== sap18 (Histone deacetylase complex subunit SAP18) in Danio rerio ==

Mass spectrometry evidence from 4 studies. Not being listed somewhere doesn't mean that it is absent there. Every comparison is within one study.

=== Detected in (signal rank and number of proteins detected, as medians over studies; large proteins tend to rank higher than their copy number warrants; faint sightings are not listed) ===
larva: rank 700 of 1300 (1 study)
endothelial cells: rank 1100 of 2000 (1 study)
PAC2 cells: rank 2900 of 6400 (1 study)
larval trunk: rank 2900 of 5700 (1 study)